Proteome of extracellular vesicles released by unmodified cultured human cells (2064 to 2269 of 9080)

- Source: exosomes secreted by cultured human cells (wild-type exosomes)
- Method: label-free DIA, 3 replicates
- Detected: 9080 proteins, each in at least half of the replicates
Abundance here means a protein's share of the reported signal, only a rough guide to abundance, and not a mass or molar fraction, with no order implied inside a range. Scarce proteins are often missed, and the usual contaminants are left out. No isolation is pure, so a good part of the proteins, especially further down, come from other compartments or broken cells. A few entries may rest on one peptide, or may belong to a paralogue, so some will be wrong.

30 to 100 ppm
Alpha- and gamma-adaptin-binding protein p34 (AAGAB): known location: cytoplasm and cytosol; Abl interactor 2 (ABI2): known location: cytoplasm and nucleus; Target of Nesh-SH3 (ABI3BP): known location: secreted; Disintegrin and metalloproteinase domain-containing protein 17 (ADAM17): known location: cell membrane; Alpha-adducin (ADD1): known location: cytoplasm and cytoskeleton; Adhesion G protein-coupled receptor E5 (ADGRE5): known location: cell membrane and secreted; Adhesion G-protein coupled receptor G6 (ADGRG6): known location: cell membrane; Activity-dependent neuroprotector homeobox protein (ADNP): known location: nucleus and chromosome; Arf-GAP with GTPase, ANK repeat and PH domain-containing protein 3 (AGAP3): known location: cytoplasm; Fructose-bisphosphate aldolase C (ALDOC); Anaphase-promoting complex subunit 4 (ANAPC4): known location: nucleus; Anaphase-promoting complex subunit 5 (ANAPC5): known location: nucleus and cytoplasm.
Serine/threonine-protein phosphatase 6 regulatory ankyrin repeat subunit A (ANKRD28): known location: nucleus and nucleoplasm; Acidic leucine-rich nuclear phosphoprotein 32 family member E (ANP32E): known location: cytoplasm and nucleus; Annexin A7 (ANXA7); Arfaptin-1 (ARFIP1): known location: Golgi; LisH domain-containing protein ARMC9 (ARMC9): known location: cytoplasm and cytoskeleton; Actin-related protein 2/3 complex subunit 5 (ARPC5): known location: cytoplasm and cytoskeleton; Aspartyl/asparaginyl beta-hydroxylase (ASPH): known location: endoplasmic reticulum and sarcoplasmic reticulum membrane; Autophagy protein 5 (ATG5): known location: cytoplasm and preautophagosomal structure membrane; Atlastin-3 (ATL3): known location: endoplasmic reticulum; Plasma membrane calcium-transporting ATPase 4 (ATP2B4): known location: cell membrane and cell projection; Cell death regulator Aven (AVEN): known location: endomembrane system; Beta-1,4-galactosyltransferase 3 (B4GALT3): known location: Golgi.
BAR/IMD domain-containing adapter protein 2-like 1 (BAIAP2L1): known location: cytoplasm and cytoskeleton; Branched-chain-amino-acid aminotransferase, cytosolic (BCAT1): known location: cytoplasm; Breakpoint cluster region protein (BCR): known location: postsynaptic density and cell projection; Protein BUD31 homolog (BUD31): known location: nucleus; Uncharacterized protein C11orf98 (C11orf98); Protein Njmu-R1 (C17orf75): known location: Golgi and cytoplasmic vesicle; Voltage-dependent calcium channel subunit alpha-2/delta-2 (CACNA2D2): known location: membrane; Peripheral plasma membrane protein CASK (CASK): known location: nucleus and cytoplasm; Coiled-coil domain-containing protein 7 (CCDC7); Cell division cycle protein 16 homolog (CDC16): known location: cytoplasm and cytoskeleton; Cyclin-dependent kinase 16 (CDK16): known location: cytoplasm and cytoplasmic vesicle; Chromodomain-helicase-DNA-binding protein 1-like (CHD1L): known location: nucleus and chromosome.
Rab proteins geranylgeranyltransferase component A 2 (CHML): known location: cytoplasm and cytosol; Carbohydrate sulfotransferase 6 (CHST6): known location: Golgi; CAP-Gly domain-containing linker protein 1 (CLIP1): known location: cytoplasm and cytoskeleton; N-acylneuraminate cytidylyltransferase (CMAS): known location: nucleus; COMM domain-containing protein 9 (COMMD9): known location: nucleus and cytoplasmic vesicle; Coatomer subunit epsilon (COPE): known location: cytoplasm and Golgi; Crk-like protein (CRKL); RNA polymerase-associated protein CTR9 homolog (CTR9): known location: nucleus; Pro-cathepsin H (CTSH): known location: lysosome; CTTNBP2 N-terminal-like protein (CTTNBP2NL): known location: cell projection and lamellipodium; Cytoplasmic FMR1-interacting protein 2 (CYFIP2): known location: cytoplasm and nucleus; DDB1- and CUL4-associated factor 8 (DCAF8): known location: nucleus and cytoplasm.
N(G),N(G)-dimethylarginine dimethylaminohydrolase 1 (DDAH1); Triacylglycerol hydrolase DDHD2 (DDHD2): known location: cytoplasm and cytosol; Probable ATP-dependent RNA helicase DHX34 (DHX34); Dedicator of cytokinesis protein 11 (DOCK11); Dihydropyrimidinase-related protein 3 (DPYSL3): known location: cytoplasm and cell projection; Protein ecdysoneless homolog (ECD): known location: cytoplasm and nucleus; EMI domain-containing protein 1 (EMID1): known location: secreted and extracellular space; Enhancer of rudimentary homolog (ERH): known location: nucleus; Exostosin-1 (EXT1): known location: Golgi and endoplasmic reticulum; Squalene synthase (FDFT1): known location: endoplasmic reticulum; Tyrosine-protein kinase Fer (FER): known location: cytoplasm and cytoskeleton; Acidic fibroblast growth factor intracellular-binding protein (FIBP): known location: nucleus and endomembrane system.
Far upstream element-binding protein 3 (FUBP3): known location: nucleus; Ras GTPase-activating protein-binding protein 2 (G3BP2): known location: cytoplasm and stress granule; Galactosylceramide sulfotransferase (GAL3ST1): known location: Golgi; Transcriptional repressor p66-alpha (GATAD2A): known location: nucleus and chromosome; Golgi apparatus protein 1 (GLG1): known location: Golgi and cytoplasm; Glyoxalase domain-containing protein 4 (GLOD4): known location: mitochondrion; Mannose-1-phosphate guanylyltransferase regulatory subunit alpha (GMPPA): known location: cytoplasm; Golgin subfamily A member 7 (GOLGA7): known location: Golgi; G protein-coupled receptor kinase 6 (GRK6): known location: membrane; Histone H2A type 2-C (H2AC20/H2AC18): known location: nucleus and chromosome; Histone H2A.Z (H2AZ1/H2AZ2): known location: nucleus and chromosome; HAUS augmin-like complex subunit 2 (HAUS2): known location: cytoplasm and cytoskeleton.
Adenosine 5'-monophosphoramidase HINT3 (HINT3): known location: cytoplasm and nucleus; Heterochromatin protein 1-binding protein 3 (HP1BP3): known location: nucleus and chromosome; Intraflagellar transport protein 81 homolog (IFT81): known location: cell projection and cilium; Inverted formin-2 (INF2): known location: cytoplasm and perinuclear region; IQ motif and SEC7 domain-containing protein 1 (IQSEC1): known location: cytoplasm and nucleus; Interleukin-1 receptor-associated kinase 1 (IRAK1): known location: cytoplasm and nucleus; Integrin alpha-V (ITGAV): known location: cell membrane and cell junction; Inositol-tetrakisphosphate 1-kinase (ITPK1); Junctional adhesion molecule C (JAM3): known location: cell membrane and cell junction; Katanin p60 ATPase-containing subunit A1 (KATNA1): known location: cytoplasm and midbody; Katanin p80 WD40 repeat-containing subunit B1 (KATNB1): known location: cytoplasm and cytoskeleton; Kinesin-like protein KIF3C (KIF3C): known location: cytoplasm and cytoskeleton.
Kelch-like protein 22 (KLHL22): known location: cytoplasm and cytosol; Kelch-like protein 9 (KLHL9); Leucine carboxyl methyltransferase 1 (LCMT1); LIM and senescent cell antigen-like-containing domain protein 1 (LIMS1): known location: cell junction and focal adhesion; Protein lin-7 homolog A (LIN7A): known location: cell membrane and basolateral cell membrane; Lamin-B1 (LMNB1): known location: nucleus; Putative RNA-binding protein Luc7-like 2 (LUC7L2): known location: nucleus and nucleoplasm; MTOR-associated protein MEAK7 (MEAK7): known location: membrane and cytoplasm; Mediator of RNA polymerase II transcription subunit 14 (MED14): known location: nucleus; Mediator of RNA polymerase II transcription subunit 17 (MED17): known location: nucleus; 7SK snRNA methylphosphate capping enzyme (MEPCE): known location: nucleus; Protein-L-histidine N-pros-methyltransferase (METTL9): known location: endoplasmic reticulum and mitochondrion.
Alpha-1,3-mannosyl-glycoprotein 4-beta-N-acetylglucosaminyltransferase B (MGAT4B): known location: Golgi; E3 ubiquitin-protein ligase Midline-1 (MID1): known location: cytoplasm and cytoskeleton; Multiple inositol polyphosphate phosphatase 1 (MINPP1): known location: endoplasmic reticulum and secreted; MORC family CW-type zinc finger protein 3 (MORC3): known location: nucleus and nucleoplasm; S-methyl-5'-thioadenosine phosphorylase (MTAP): known location: cytoplasm and nucleus; 5-formyltetrahydrofolate cyclo-ligase (MTHFS): known location: cytoplasm; Diphosphomevalonate decarboxylase (MVD): known location: cytoplasm; Unconventional myosin-IXb (MYO9B): known location: cytoplasm and cell cortex; SH2/SH3 adapter protein NCK1 (NCK1): known location: cytoplasm and endoplasmic reticulum; Protein NDRG1 (NDRG1): known location: cytoplasm and cytosol; Serine/threonine-protein kinase Nek1 (NEK1): known location: nucleus and cytoplasm; Ribosome quality control complex subunit NEMF (NEMF): known location: cytoplasm and cytosol.
Protein Niban 1 (NIBAN1): known location: cytoplasm and membrane; NIF3-like protein 1 (NIF3L1): known location: cytoplasm and nucleus; 60S ribosome subunit biogenesis protein NIP7 homolog (NIP7): known location: nucleus and nucleolus; Nucleolar protein 16 (NOP16): known location: nucleus and nucleolus; Neuroplastin (NPTN): known location: cell membrane and postsynaptic density; Neuropilin-2 (NRP2): known location: membrane and secreted; Cytosolic purine 5'-nucleotidase (NT5C2): known location: cytoplasm and cytosol; Palladin (PALLD): known location: cytoplasm and cytoskeleton; Beta-parvin (PARVB): known location: cell junction and focal adhesion; Poly(rC)-binding protein 3 (PCBP3): known location: cytoplasm; Procollagen C-endopeptidase enhancer 1 (PCOLCE): known location: secreted; Ethanolamine-phosphate cytidylyltransferase (PCYT2).
Pyridoxal kinase (PDXK): known location: cytoplasm and cytosol; Pescadillo homolog (PES1): known location: nucleus and nucleolus; PHD finger-like domain-containing protein 5A (PHF5A): known location: nucleus; 14 kDa phosphohistidine phosphatase (PHPT1): known location: cytoplasm; 5'-3' exonuclease PLD3 (PLD3): known location: endoplasmic reticulum and lysosome; Plastin-1 (PLS1): known location: cytoplasm and cell projection; DNA-directed RNA polymerase I subunit RPA1 (POLR1A): known location: nucleus and nucleolus; DNA-directed RNA polymerase III subunit RPC5 (POLR3E): known location: nucleus; Liprin-alpha-1 (PPFIA1): known location: cytoplasm and cell cortex; Peptidyl-prolyl cis-trans isomerase-like 1 (PPIL1): known location: nucleus; Protein phosphatase 1E (PPM1E): known location: nucleus and cytoplasm; Protein phosphatase 3 catalytic subunit alpha (PPP3CA): known location: cytoplasm and cell membrane.
PRA1 family protein 2 (PRAF2): known location: endosome membrane; Peroxiredoxin-5, mitochondrial (PRDX5): known location: mitochondrion and cytoplasm; Prosaposin (PSAP): known location: lysosome and secreted; Focal adhesion kinase 1 (PTK2): known location: cell junction and focal adhesion; Tyrosine-protein phosphatase non-receptor type 13 (PTPN13): known location: cytoplasm and cytoskeleton; Ras-related protein Rab-21 (RAB21): known location: endoplasmic reticulum and Golgi; Ras-related protein Rab-3A (RAB3A): known location: cytoplasm and cytosol; Ras-related protein Rab-5C (RAB5C): known location: cell membrane and early endosome membrane; Ras-related protein Rab-8B (RAB8B): known location: cell membrane and cytoplasmic vesicle; Geranylgeranyl transferase type-2 subunit beta (RABGGTB); E3 ubiquitin-protein ligase RAD18 (RAD18): known location: nucleus and cytoplasm; RalA-binding protein 1 (RALBP1): known location: cell membrane and cytoplasm.
Ribonucleoprotein PTB-binding 1 (RAVER1): known location: nucleus and cytoplasm; RAB11-binding protein RELCH (RELCH): known location: recycling endosome and Golgi; RalBP1-associated Eps domain-containing protein 1 (REPS1): known location: membrane and clathrin-coated pit; Replication factor C subunit 3 (RFC3): known location: nucleus; Chaperone Ric-8B (RIC8B): known location: cytoplasm and cell cortex; mRNA cap guanine-N(7) methyltransferase (RNMT): known location: nucleus; Regulation of nuclear pre-mRNA domain-containing protein 2 (RPRD2); Ubiquitin-ribosomal protein eS31 fusion protein (RPS27A): known location: cytoplasm and nucleus; Ras-related GTP-binding protein C (RRAGC): known location: cytoplasm and nucleus; Reticulon-4 receptor-like 2 (RTN4RL2): known location: cell membrane and membrane raft; DNA-binding protein SATB2 (SATB2): known location: nucleus; Protein SEC13 homolog (SEC13): known location: cytoplasmic vesicle and copii-coated vesicle membrane.
Septin-8 (SEPTIN8): known location: cytoplasm and cytoskeleton; Histone-lysine N-methyltransferase SETD7 (SETD7): known location: nucleus and chromosome; Secreted frizzled-related protein 1 (SFRP1): known location: secreted; NAD-dependent protein deacetylase sirtuin-1 (SIRT1): known location: nucleus and pml body; Solute carrier family 12 member 9 (SLC12A9): known location: cell membrane and lysosome; Large neutral amino acids transporter small subunit 1 (SLC7A5): known location: apical cell membrane and cell membrane; SWI/SNF-related matrix-associated actin-dependent regulator of chromatin subfamily A containing DEAD/H box 1 (SMARCAD1): known location: nucleus and chromosome; SWI/SNF-related matrix-associated actin-dependent regulator of chromatin subfamily B member 1 (SMARCB1): known location: nucleus; SPARC-related modular calcium-binding protein 1 (SMOC1): known location: secreted and extracellular space; Protein-lysine N-trimethyltransferase SMYD5 (SMYD5): known location: cytoplasm; Synaptosomal-associated protein 23 (SNAP23): known location: cell membrane and synapse; Small nuclear ribonucleoprotein F (SNRPF): known location: cytoplasm and cytosol.
Sorting nexin-7 (SNX7): known location: early endosome membrane; Protein SON (SON): known location: nucleus; SPRY domain-containing protein 7 (SPRYD7); Sequestosome-1 (SQSTM1): known location: cytoplasmic vesicle and autophagosome; Stanniocalcin-2 (STC2): known location: secreted; Serine/threonine-protein kinase 26 (STK26): known location: cytoplasm and Golgi; Serine/threonine-protein kinase 4 (STK4): known location: cytoplasm and nucleus; Stathmin (STMN1): known location: cytoplasm and cytoskeleton; Syntaxin-4 (STX4): known location: cell membrane and cell projection; TGF-beta-activated kinase 1 and MAP3K7-binding protein 1 (TAB1): known location: cytoplasm and cytosol; TBC1 domain family member 24 (TBC1D24): known location: cell membrane and cytoplasm; Tubulin-specific chaperone A (TBCA): known location: cytoplasm and cytoskeleton.
Teneurin-3 (TENM3): known location: cell membrane and cell projection; Alpha-globin transcription factor CP2 (TFCP2): known location: nucleus; Tuftelin-interacting protein 11 (TFIP11): known location: cytoplasm and nucleus; Transducin-like enhancer protein 3 (TLE3): known location: nucleus; Transmembrane emp24 domain-containing protein 9 (TMED9): known location: endoplasmic reticulum and Golgi; Transmembrane protein 33 (TMEM33): known location: endoplasmic reticulum and melanosome; Tumor protein D54 (TPD52L2); Trafficking protein particle complex subunit 1 (TRAPPC1): known location: Golgi and endoplasmic reticulum; Trafficking protein particle complex subunit 11 (TRAPPC11): known location: Golgi; Trafficking protein particle complex subunit 6A (TRAPPC6A): known location: Golgi and endoplasmic reticulum; E3 ubiquitin-protein ligase TRIM47 (TRIM47): known location: cytoplasm and nucleus; Tubulin beta-3 chain (TUBB3): known location: cytoplasm and cytoskeleton.
UDP-glucose:glycoprotein glucosyltransferase 2 (UGGT2): known location: endoplasmic reticulum; Utrophin (UTRN): known location: postsynaptic cell membrane and cytoplasm; Vacuolar protein sorting-associated protein 18 homolog (VPS18): known location: late endosome membrane and lysosome; Vacuolar protein sorting-associated protein 28 homolog (VPS28): known location: cell membrane and late endosome membrane; Vacuolar protein sorting-associated protein 33A (VPS33A): known location: cytoplasmic vesicle and late endosome membrane; Vacuolar protein sorting-associated protein 52 homolog (VPS52): known location: Golgi and endosome membrane; Serine/threonine-protein kinase VRK1 (VRK1): known location: nucleus and cytoplasm; WD repeat-containing protein 35 (WDR35): known location: cytoplasm and cytoskeleton; WD repeat-containing protein 47 (WDR47): known location: cytoplasm and cytoskeleton; Protein Wnt-10b (WNT10B): known location: secreted and extracellular space; Pre-mRNA-splicing factor SYF1 (XAB2): known location: nucleus; Zinc finger CCCH domain-containing protein 7B (ZC3H7B): known location: nucleus.
Zinc finger FYVE domain-containing protein 26 (ZFYVE26): known location: cytoplasm and cytoskeleton; Zinc finger protein ZPR1 (ZPR1): known location: nucleus and nucleolus.